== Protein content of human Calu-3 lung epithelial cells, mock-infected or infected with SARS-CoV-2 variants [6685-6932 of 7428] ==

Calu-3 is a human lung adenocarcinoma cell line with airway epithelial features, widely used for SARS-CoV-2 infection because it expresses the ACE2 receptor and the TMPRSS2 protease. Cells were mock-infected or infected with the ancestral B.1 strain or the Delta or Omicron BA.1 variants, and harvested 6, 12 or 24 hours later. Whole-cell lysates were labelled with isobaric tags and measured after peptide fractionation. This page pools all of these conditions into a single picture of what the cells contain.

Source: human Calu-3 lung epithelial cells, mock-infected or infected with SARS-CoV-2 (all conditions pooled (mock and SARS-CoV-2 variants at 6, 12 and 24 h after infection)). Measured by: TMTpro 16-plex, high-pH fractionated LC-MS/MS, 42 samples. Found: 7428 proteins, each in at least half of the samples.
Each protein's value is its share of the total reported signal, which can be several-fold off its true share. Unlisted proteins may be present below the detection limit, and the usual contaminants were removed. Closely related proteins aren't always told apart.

6685. STARD3NL – STARD3 N-terminal-like protein; 5.8 ppm
6686. TWNK – Twinkle mtDNA helicase; 5.8 ppm
6687. CEP44 – Centrosomal protein of 44 kDa; 5.8 ppm, seen in 28 of 42
6688. CINP – Cyclin-dependent kinase 2-interacting protein; 5.8 ppm
6689. ESRRA – Steroid hormone receptor ERR1; 5.8 ppm
6690. CYP4F3 – Cytochrome P450 4F3; 5.8 ppm
6691. ARL14 – ADP-ribosylation factor-like protein 14; 5.8 ppm
6692. TACC2 – Transforming acidic coiled-coil-containing protein 2; 5.8 ppm
6693. CDPF1 – Cysteine-rich DPF motif domain-containing protein 1; 5.8 ppm
6694. SLC44A1 – Choline transporter-like protein 1; 5.8 ppm
6695. ATG13 – Autophagy-related protein 13; 5.8 ppm
6696. NIPAL3 – NIPA-like protein 3; 5.8 ppm
6697. ING4 – Inhibitor of growth protein 4; 5.8 ppm
6698. NFYA – Nuclear transcription factor Y subunit alpha; 5.8 ppm, seen in 28 of 42
6699. SETMAR – Histone-lysine N-methyltransferase SETMAR; 5.8 ppm, seen in 28 of 42
6700. EPN3 – Epsin-3; 5.8 ppm
6701. TRIM41 – E3 ubiquitin-protein ligase TRIM41; 5.7 ppm, seen in 28 of 42
6702. B4GALT3 – Beta-1,4-galactosyltransferase 3; 5.7 ppm
6703. MLF1 – Myeloid leukemia factor 1; 5.7 ppm
6704. AUH – Methylglutaconyl-CoA hydratase, mitochondrial; 5.7 ppm
6705. TUBB2B – Tubulin beta-2B chain; 5.7 ppm, seen in 28 of 42
6706. SAV1 – Protein salvador homolog 1; 5.7 ppm
6707. CEP85 – Centrosomal protein of 85 kDa; 5.7 ppm
6708. PACC1 – Proton-activated chloride channel; 5.7 ppm
6709. CD99 – CD99 antigen; 5.7 ppm
6710. SRF – Serum response factor; 5.7 ppm, seen in 28 of 42
6711. ENGASE – Cytosolic endo-beta-N-acetylglucosaminidase; 5.6 ppm
6712. FAM76A – Protein FAM76A; 5.6 ppm, seen in 28 of 42
6713. TMEM120B – Transmembrane protein 120B; 5.6 ppm, seen in 28 of 42
6714. TBC1D25 – TBC1 domain family member 25; 5.6 ppm
6715. PNPLA4 – Patatin-like phospholipase domain-containing protein 4; 5.6 ppm
6716. PDZK1IP1 – PDZK1-interacting protein 1; 5.6 ppm
6717. ARL14EP – ARL14 effector protein; 5.6 ppm
6718. CYP2S1 – Cytochrome P450 2S1; 5.6 ppm
6719. ULK1 – Serine/threonine-protein kinase ULK1; 5.6 ppm, seen in 28 of 42
6720. NTHL1 – Endonuclease III-like protein 1; 5.6 ppm
6721. FAM168A – Protein FAM168A; 5.6 ppm
6722. MELK – Maternal embryonic leucine zipper kinase; 5.6 ppm, seen in 28 of 42
6723. STARD4 – StAR-related lipid transfer protein 4; 5.6 ppm, seen in 28 of 42
6724. FBXO17 – F-box only protein 17; 5.6 ppm
6725. PPTC7 – Protein phosphatase PTC7 homolog; 5.6 ppm
6726. KDM5B – Lysine-specific demethylase 5B; 5.6 ppm, seen in 28 of 42
6727. COQ8A – Atypical kinase COQ8A, mitochondrial; 5.6 ppm
6728. SURF2 – Surfeit locus protein 2; 5.5 ppm
6729. SMIM13 – Small integral membrane protein 13; 5.5 ppm, seen in 28 of 42
6730. TLCD2 – TLC domain-containing protein 2; 5.5 ppm, seen in 28 of 42
6731. ARL4C – ADP-ribosylation factor-like protein 4C; 5.5 ppm
6732. ZNHIT3 – Zinc finger HIT domain-containing protein 3; 5.5 ppm, seen in 28 of 42
6733. WRN – Bifunctional 3'-5' exonuclease/ATP-dependent helicase WRN; 5.5 ppm
6734. LETMD1 – LETM1 domain-containing protein 1; 5.5 ppm
6735. MED22 – Mediator of RNA polymerase II transcription subunit 22; 5.5 ppm
6736. WDR54 – WD repeat-containing protein 54; 5.5 ppm
6737. H2BC26 – Histone H2B type 3-B; 5.5 ppm
6738. SNRNP35 – U11/U12 small nuclear ribonucleoprotein 35 kDa protein; 5.5 ppm, seen in 28 of 42
6739. NME4 – Nucleoside diphosphate kinase, mitochondrial; 5.4 ppm
6740. AGAP1 – Arf-GAP with GTPase, ANK repeat and PH domain-containing protein 1; 5.4 ppm
6741. SNAP47 – Synaptosomal-associated protein 47; 5.4 ppm
6742. DCAF16 – DDB1- and CUL4-associated factor 16; 5.4 ppm, seen in 28 of 42
6743. MED4 – Mediator of RNA polymerase II transcription subunit 4; 5.4 ppm
6744. IFITM3 – Interferon-induced transmembrane protein 3; 5.4 ppm
6745. GLRX2 – Glutaredoxin-2, mitochondrial; 5.4 ppm, seen in 28 of 42
6746. ARL6IP6 – ADP-ribosylation factor-like protein 6-interacting protein 6; 5.4 ppm
6747. USP6NL – USP6 N-terminal-like protein; 5.4 ppm
6748. DMTN – Dematin; 5.4 ppm, seen in 28 of 42
6749. ERF – ETS domain-containing transcription factor ERF; 5.4 ppm
6750. ZFAND2B – AN1-type zinc finger protein 2B; 5.4 ppm
6751. PFKFB4 – 6-phosphofructo-2-kinase/fructose-2,6-bisphosphatase 4; 5.4 ppm, seen in 28 of 42
6752. TSEN54 – tRNA-splicing endonuclease subunit Sen54; 5.4 ppm
6753. MMP15 – Matrix metalloproteinase-15; 5.4 ppm
6754. MTFR1L – Mitochondrial fission regulator 1-like; 5.4 ppm
6755. MAP3K11 – Mitogen-activated protein kinase kinase kinase 11; 5.4 ppm
6756. KANSL2 – KAT8 regulatory NSL complex subunit 2; 5.4 ppm, seen in 28 of 42
6757. CCNY – Cyclin-Y; 5.4 ppm
6758. ANKRD52 – Serine/threonine-protein phosphatase 6 regulatory ankyrin repeat subunit C; 5.4 ppm
6759. YOD1 – Ubiquitin thioesterase OTU1; 5.4 ppm, seen in 28 of 42
6760. FASTKD1 – FAST kinase domain-containing protein 1, mitochondrial; 5.3 ppm, seen in 28 of 42
6761. NFXL1 – NF-X1-type zinc finger protein NFXL1; 5.3 ppm
6762. AMD1 – S-adenosylmethionine decarboxylase proenzyme; 5.3 ppm
6763. PPP1R35 – Protein phosphatase 1 regulatory subunit 35; 5.3 ppm, seen in 28 of 42
6764. ADCK1 – AarF domain-containing protein kinase 1; 5.3 ppm
6765. NPNT – Nephronectin; 5.3 ppm
6766. TOP3B – DNA topoisomerase 3-beta-1; 5.3 ppm
6767. UBE2E2 – Ubiquitin-conjugating enzyme E2 E2; 5.3 ppm
6768. WASHC2C – WASH complex subunit 2C; 5.3 ppm, seen in 28 of 42
6769. MED20 – Mediator of RNA polymerase II transcription subunit 20; 5.3 ppm
6770. WASF1 – Actin-binding protein WASF1; 5.3 ppm
6771. EYA3 – Protein phosphatase EYA3; 5.2 ppm
6772. ZMIZ2 – Zinc finger MIZ domain-containing protein 2; 5.2 ppm, seen in 28 of 42
6773. ZNF277 – Zinc finger protein 277; 5.2 ppm, seen in 28 of 42
6774. HMG20B – SWI/SNF-related matrix-associated actin-dependent regulator of chromatin subfamily E member 1-related; 5.2 ppm, seen in 28 of 42
6775. NFIX – Nuclear factor 1 X-type; 5.2 ppm, seen in 28 of 42
6776. ZNF888 – Zinc finger protein 888; 5.2 ppm
6777. INO80 – Chromatin-remodeling ATPase INO80; 5.2 ppm
6778. MTRF1L – Peptide chain release factor 1-like, mitochondrial; 5.2 ppm, seen in 28 of 42
6779. KLK10 – Kallikrein-10; 5.2 ppm, seen in 28 of 42
6780. RAC2 – Ras-related C3 botulinum toxin substrate 2; 5.2 ppm, seen in 28 of 42
6781. CYSTM1 – Cysteine-rich and transmembrane domain-containing protein 1; 5.1 ppm
6782. FBXO9 – F-box only protein 9; 5.1 ppm, seen in 28 of 42
6783. NUS1 – Dehydrodolichyl diphosphate synthase complex subunit NUS1; 5.1 ppm
6784. THEMIS2 – Protein THEMIS2; 5.1 ppm
6785. CES2 – Cocaine esterase; 5.1 ppm
6786. CALB1 – Calbindin; 5.1 ppm
6787. ZNHIT1 – Zinc finger HIT domain-containing protein 1; 5.1 ppm
6788. MBTPS1 – Membrane-bound transcription factor site-1 protease; 5.1 ppm
6789. FAM221A – Protein FAM221A; 5.1 ppm, seen in 28 of 42
6790. SP1 – Transcription factor Sp1; 5.1 ppm
6791. ATF6 – Cyclic AMP-dependent transcription factor ATF-6 alpha; 5.1 ppm, seen in 28 of 42
6792. PPP1R9A – Neurabin-1; 5.1 ppm
6793. TAB2 – TGF-beta-activated kinase 1 and MAP3K7-binding protein 2; 5 ppm
6794. B3GAT3 – Galactosylgalactosylxylosylprotein 3-beta-glucuronosyltransferase 3; 5 ppm
6795. BRPF3 – Bromodomain and PHD finger-containing protein 3; 5 ppm
6796. ESCO1 – N-acetyltransferase ESCO1; 5 ppm
6797. ANKIB1 – Ankyrin repeat and IBR domain-containing protein 1; 5 ppm
6798. HERC2 – E3 ubiquitin-protein ligase HERC2; 5 ppm
6799. PYURF – Protein preY, mitochondrial; 5 ppm, seen in 28 of 42
6800. IDI2 – Isopentenyl-diphosphate delta-isomerase 2; 5 ppm
6801. INPP5A – Inositol polyphosphate-5-phosphatase A; 5 ppm, seen in 28 of 42
6802. ZNF552 – Zinc finger protein 552; 5 ppm
6803. MUC20 – Mucin-20; 5 ppm
6804. VAV3 – Guanine nucleotide exchange factor VAV3; 4.9 ppm, seen in 28 of 42
6805. MGRN1 – E3 ubiquitin-protein ligase MGRN1; 4.9 ppm, seen in 28 of 42
6806. TSEN2 – tRNA-splicing endonuclease subunit Sen2; 4.9 ppm, seen in 28 of 42
6807. MUC1 – Mucin-1; 4.9 ppm
6808. RUNDC1 – RUN domain-containing protein 1; 4.9 ppm, seen in 28 of 42
6809. FURIN – Furin; 4.9 ppm
6810. WDR47 – WD repeat-containing protein 47; 4.9 ppm
6811. ROGDI – Protein rogdi homolog; 4.9 ppm
6812. IRS2 – Insulin receptor substrate 2; 4.8 ppm, seen in 28 of 42
6813. ZFP36L1 – mRNA decay activator protein ZFP36L1; 4.8 ppm
6814. DENND11 – DENN domain-containing protein 11; 4.8 ppm
6815. ZCRB1 – Zinc finger CCHC-type and RNA-binding motif-containing protein 1; 4.8 ppm
6816. RAD18 – E3 ubiquitin-protein ligase RAD18; 4.8 ppm, seen in 28 of 42
6817. IDS – Iduronate 2-sulfatase; 4.8 ppm
6818. UQCC3 – Ubiquinol-cytochrome-c reductase complex assembly factor 3; 4.8 ppm
6819. ARMC9 – LisH domain-containing protein ARMC9; 4.8 ppm
6820. CCPG1 – Cell cycle progression protein 1; 4.8 ppm
6821. CDC42EP2 – Cdc42 effector protein 2; 4.8 ppm, seen in 28 of 42
6822. SYNGR1 – Synaptogyrin-1; 4.8 ppm
6823. ICE2 – Little elongation complex subunit 2; 4.8 ppm
6824. TUSC1 – Tumor suppressor candidate gene 1 protein; 4.8 ppm, seen in 28 of 42
6825. DPH6 – Diphthine--ammonia ligase; 4.8 ppm
6826. PEX5 – Peroxisomal targeting signal 1 receptor; 4.8 ppm
6827. NDUFB2 – NADH dehydrogenase [ubiquinone] 1 beta subcomplex subunit 2, mitochondrial; 4.8 ppm
6828. RASSF3 – Ras association domain-containing protein 3; 4.7 ppm, seen in 28 of 42
6829. CCDC88C – Protein Daple; 4.7 ppm
6830. IGSF3 – Immunoglobulin superfamily member 3; 4.7 ppm
6831. TMEM132A – Transmembrane protein 132A; 4.7 ppm
6832. STYX – Serine/threonine/tyrosine-interacting protein; 4.7 ppm, seen in 28 of 42
6833. SPIRE1 – Protein spire homolog 1; 4.7 ppm
6834. SCOC – Short coiled-coil protein; 4.7 ppm
6835. GRIP1 – Glutamate receptor-interacting protein 1; 4.7 ppm, seen in 28 of 42
6836. ZFYVE27 – Protrudin; 4.7 ppm, seen in 28 of 42
6837. CASZ1 – Zinc finger protein castor homolog 1; 4.7 ppm
6838. TRIM13 – E3 ubiquitin-protein ligase TRIM13; 4.7 ppm, seen in 28 of 42
6839. SLC25A16 – Solute carrier family 25 member 16; 4.7 ppm
6840. SLC2A12 – Solute carrier family 2, facilitated glucose transporter member 12; 4.7 ppm, seen in 28 of 42
6841. CCDC120 – Coiled-coil domain-containing protein 120; 4.7 ppm
6842. IFT57 – Intraflagellar transport protein 57 homolog; 4.7 ppm, seen in 28 of 42
6843. CTDSPL – CTD small phosphatase-like protein; 4.7 ppm, seen in 28 of 42
6844. SAYSD1 – SAYSvFN domain-containing protein 1; 4.6 ppm
6845. TMEM259 – Membralin; 4.6 ppm
6846. RAD17 – Cell cycle checkpoint protein RAD17; 4.6 ppm
6847. MRS2 – Magnesium transporter MRS2 homolog, mitochondrial; 4.6 ppm
6848. NTAQ1 – Protein N-terminal glutamine amidohydrolase; 4.6 ppm, seen in 28 of 42
6849. C1RL – Complement C1r subcomponent-like protein; 4.6 ppm, seen in 28 of 42
6850. NSMAF – Protein FAN; 4.6 ppm
6851. GFOD2 – Glucose-fructose oxidoreductase domain-containing protein 2; 4.6 ppm
6852. POTEI – POTE ankyrin domain family member I; 4.6 ppm, seen in 28 of 42
6853. SNRK – SNF-related serine/threonine-protein kinase; 4.6 ppm, seen in 28 of 42
6854. SERPINA4 – Kallistatin; 4.6 ppm, seen in 28 of 42
6855. TCP11L1 – T-complex protein 11-like protein 1; 4.5 ppm
6856. NKIRAS1 – NF-kappa-B inhibitor-interacting Ras-like protein 1; 4.5 ppm
6857. SFT2D2 – Vesicle transport protein SFT2B; 4.5 ppm
6858. ERCC8 – DNA excision repair protein ERCC-8; 4.5 ppm, seen in 28 of 42
6859. HSPA1L – Heat shock 70 kDa protein 1-like; 4.5 ppm, seen in 28 of 42
6860. RUFY3 – Protein RUFY3; 4.5 ppm
6861. OTUD5 – OTU domain-containing protein 5; 4.5 ppm, seen in 28 of 42
6862. KAT6A – Histone acetyltransferase KAT6A; 4.5 ppm
6863. USP18 – Ubl carboxyl-terminal hydrolase 18; 4.4 ppm
6864. PLPP1 – Phospholipid phosphatase 1; 4.4 ppm
6865. PRR11 – Proline-rich protein 11; 4.4 ppm, seen in 28 of 42
6866. GPX1 – Glutathione peroxidase 1; 4.4 ppm, seen in 28 of 42
6867. EIF2AK4 – eIF-2-alpha kinase GCN2; 4.4 ppm
6868. BRCA1 – Breast cancer type 1 susceptibility protein; 4.4 ppm
6869. GK5 – Glycerol kinase 5; 4.4 ppm
6870. TMEM222 – Transmembrane protein 222; 4.4 ppm
6871. RBM41 – RNA-binding protein 41; 4.4 ppm
6872. USH1C – Harmonin; 4.4 ppm, seen in 28 of 42
6873. RAB40C – Ras-related protein Rab-40C; 4.4 ppm
6874. TAF3 – Transcription initiation factor TFIID subunit 3; 4.3 ppm
6875. FANCB – Fanconi anemia group B protein; 4.3 ppm
6876. SERGEF – Secretion-regulating guanine nucleotide exchange factor; 4.3 ppm
6877. PCSK9 – Proprotein convertase subtilisin/kexin type 9; 4.3 ppm
6878. WWC3 – Protein WWC3; 4.3 ppm
6879. KCTD9 – BTB/POZ domain-containing protein KCTD9; 4.3 ppm
6880. IRS1 – Insulin receptor substrate 1; 4.3 ppm
6881. FAM20C – Extracellular serine/threonine protein kinase FAM20C; 4.3 ppm
6882. RABIF – Guanine nucleotide exchange factor MSS4; 4.3 ppm
6883. NAGPA – N-acetylglucosamine-1-phosphodiester alpha-N-acetylglucosaminidase; 4.3 ppm, seen in 28 of 42
6884. C3orf33 – Protein C3orf33; 4.3 ppm
6885. TBC1D1 – TBC1 domain family member 1; 4.2 ppm
6886. CFLAR – CASP8 and FADD-like apoptosis regulator; 4.2 ppm, seen in 28 of 42
6887. TMEM101 – Transmembrane protein 101; 4.2 ppm
6888. TARBP1 – tRNA (guanosine(18)-2'-O)-methyltransferase TARBP1; 4.2 ppm, seen in 28 of 42
6889. NMNAT3 – Nicotinamide/nicotinic acid mononucleotide adenylyltransferase 3; 4.2 ppm, seen in 28 of 42
6890. NOS1AP – Carboxyl-terminal PDZ ligand of neuronal nitric oxide synthase protein; 4.2 ppm, seen in 28 of 42
6891. IKBKE – Inhibitor of nuclear factor kappa-B kinase subunit epsilon; 4.2 ppm
6892. WWC2 – Protein WWC2; 4.2 ppm, seen in 28 of 42
6893. KCTD21 – BTB/POZ domain-containing protein KCTD21; 4.2 ppm
6894. MAP4K2 – Mitogen-activated protein kinase kinase kinase kinase 2; 4.2 ppm
6895. ASH1L – Histone-lysine N-methyltransferase ASH1L; 4.2 ppm
6896. HLA-F – HLA class I histocompatibility antigen, alpha chain F; 4.2 ppm
6897. ATG14 – Beclin 1-associated autophagy-related key regulator; 4.2 ppm
6898. ARV1 – Protein ARV1; 4.1 ppm, seen in 28 of 42
6899. EMC6 – ER membrane protein complex subunit 6; 4.1 ppm
6900. PRMT6 – Protein arginine N-methyltransferase 6; 4.1 ppm
6901. SRR – Serine racemase; 4.1 ppm
6902. PEX26 – Peroxisome assembly protein 26; 4.1 ppm, seen in 28 of 42
6903. BRMS1 – Breast cancer metastasis-suppressor 1; 4.1 ppm
6904. FRMD5 – FERM domain-containing protein 5; 4.1 ppm
6905. CEP350 – Centrosome-associated protein 350; 4.1 ppm, seen in 28 of 42
6906. TIMM8A – Mitochondrial import inner membrane translocase subunit Tim8 A; 4.1 ppm, seen in 28 of 42
6907. CASTOR2 – Cytosolic arginine sensor for mTORC1 subunit 2; 4.1 ppm
6908. TPST1 – Protein-tyrosine sulfotransferase 1; 4.1 ppm
6909. GTF3C6 – General transcription factor 3C polypeptide 6; 4.1 ppm
6910. COX16 – Cytochrome c oxidase assembly protein COX16 homolog, mitochondrial; 4.1 ppm
6911. DYNC2I2 – Cytoplasmic dynein 2 intermediate chain 2; 4.1 ppm
6912. CCNT2 – Cyclin-T2; 4.1 ppm, seen in 28 of 42
6913. TTC14 – Tetratricopeptide repeat protein 14; 4.1 ppm, seen in 28 of 42
6914. TICAM1 – TIR domain-containing adapter molecule 1; 4 ppm, seen in 28 of 42
6915. ABL1 – Tyrosine-protein kinase ABL1; 4 ppm, seen in 28 of 42
6916. SPPL2A – Signal peptide peptidase-like 2A; 4 ppm, seen in 28 of 42
6917. CCDC174 – Coiled-coil domain-containing protein 174; 4 ppm
6918. SMCR8 – Guanine nucleotide exchange protein SMCR8; 4 ppm, seen in 28 of 42
6919. RTTN – Rotatin; 4 ppm
6920. NFKBIL1 – NF-kappa-B inhibitor-like protein 1; 4 ppm
6921. CEP250 – Centrosome-associated protein CEP250; 4 ppm
6922. ZBTB11 – Zinc finger and BTB domain-containing protein 11; 3.9 ppm
6923. FOXA1 – Hepatocyte nuclear factor 3-alpha; 3.9 ppm
6924. EFNB2 – Ephrin-B2; 3.9 ppm
6925. FUNDC1 – FUN14 domain-containing protein 1; 3.9 ppm, seen in 28 of 42
6926. ATF7 – Cyclic AMP-dependent transcription factor ATF-7; 3.9 ppm
6927. ETFRF1 – Electron transfer flavoprotein regulatory factor 1; 3.9 ppm
6928. NADK – NAD kinase; 3.9 ppm, seen in 28 of 42
6929. SMOX – Spermine oxidase; 3.9 ppm
6930. ZFYVE19 – Abscission/NoCut checkpoint regulator; 3.9 ppm
6931. TLE5 – TLE family member 5; 3.9 ppm
6932. UBB – Polyubiquitin-B; 3.9 ppm, seen in 28 of 42